Title: PF3D7_1329600, Uncharacterized protein, Plasmodium falciparum [A0A5K1K8T4]

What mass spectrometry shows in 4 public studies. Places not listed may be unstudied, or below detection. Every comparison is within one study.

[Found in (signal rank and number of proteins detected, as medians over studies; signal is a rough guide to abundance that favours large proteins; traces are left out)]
gametocytes: #2100 of 4300 (1 study)
asexual blood stage (Plasmodium falciparum with Homo sapiens): #2600 of 5900 (1 study)
cultured cells: #2200 of 3800 (2 studies, 1900 to 2500)

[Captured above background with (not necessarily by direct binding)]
GFP-trap pull-downs from nuclear extract of mixed-stage asexual Plasmodium falciparum 3D7 parasites | BDP1-GFP pull-down vs control beads | 6.5x (n=4)
GFP-trap pull-downs from nuclear extract of mixed-stage asexual Plasmodium falciparum 3D7 parasites | PF3D7_0306100-GFP pull-down vs control beads | 40x (n=4)
GFP-trap pull-downs from nuclear extract of mixed-stage asexual Plasmodium falciparum 3D7 parasites | PF3D7_1225200-GFP pull-down vs control beads | 19x (n=4)
GFP-trap pull-downs from nuclear extract of mixed-stage asexual Plasmodium falciparum 3D7 parasites | PF3D7_1451200-GFP pull-down vs control beads | 2.4x (n=4); this study has 2 more such comparisons